**Escherichia coli Acyl-CoA thioesterase 2 (tesB)**

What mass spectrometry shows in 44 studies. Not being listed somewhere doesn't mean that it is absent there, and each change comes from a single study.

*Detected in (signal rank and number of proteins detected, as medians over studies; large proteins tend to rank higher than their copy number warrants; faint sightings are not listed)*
cultured cells (Escherichia coli with Escherichia virus T7) — rank 910 of 2700 (1 study)
cultured cells — rank 910 of 1900 (39 studies, middle half 780 to 1000)
cultured cells (Escherichia coli with Escherichia phage hildybeyeler) — rank 1100 of 2400 (1 study)
biofilm — rank 1100 of 2100 (2 studies, 940 to 1300)

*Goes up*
valine added vs no addition, editing-deficient IleRS with clpB deletion [Escherichia coli K-12 cells]: 1.6× (n=4)
periplasmic hGH production (PhoA signal peptide) vs empty vector [Escherichia coli W3110 Δrha cells carrying a rhamnose-inducible expression vector, grown in LB]: 2× (n=3)

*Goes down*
hfq deletion vs wild type [Escherichia coli K-12 MG1655 cells grown in Gutnick minimal medium and nitrogen-starved for 24 h]: 1.7× (n=3)

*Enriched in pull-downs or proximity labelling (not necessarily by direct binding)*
RpoC-3xFLAG pull-down vs no-FLAG control pull-down [anti-FLAG pull-downs from formaldehyde-crosslinked Escherichia coli MG1655 cultures]: 4.3× (n=3)